GALC Galactocerebrosidase in Gallus gallus [A0A3Q2UHC3]

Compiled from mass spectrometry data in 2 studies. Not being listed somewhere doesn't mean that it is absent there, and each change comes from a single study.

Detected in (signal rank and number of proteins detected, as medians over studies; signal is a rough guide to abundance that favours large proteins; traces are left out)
- embryonic fibroblasts | no. 1100 of 2300 (1 study)

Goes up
- day 15 vs day 1 of chondrogenic culture [chondrogenic micromass cultures from chicken embryonic limb bud chondroprogenitor cells]: 16x (n=3)
- day 6 vs day 1 of chondrogenic culture [chondrogenic micromass cultures from chicken embryonic limb bud chondroprogenitor cells]: 5.4x (n=3)